## Centrosomal protein CCDC61 (CCDC61), Gallus gallus

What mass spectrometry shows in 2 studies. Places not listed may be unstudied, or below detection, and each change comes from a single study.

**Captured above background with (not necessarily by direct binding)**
* anti-GFP pull-down of PCM1-GFP vs IgG control pull-down, in pull-downs of centriolar satellites from sucrose gradient fractions of chicken DT40 cells expressing PCM1-GFP: 32× (n=5)
* anti-GFP pull-down of PCM1-GFP vs IgG control pull-down, in STIL knockout cells, in pull-downs of centriolar satellites from sucrose gradient fractions of chicken STIL knockout DT40 cells expressing PCM1-GFP: 26× (n=4)
* anti-GFP pull-down of PCM1-GFP vs IgG control pull-down, in CEP152 knockout cells, in pull-downs of centriolar satellites from sucrose gradient fractions of chicken CEP152 knockout DT40 cells expressing PCM1-GFP: 650× (n=3)

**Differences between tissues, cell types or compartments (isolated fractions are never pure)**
* migrasomes (collagen) vs cell body, in Gallus gallus embryo cells: 1.9× higher (n=3)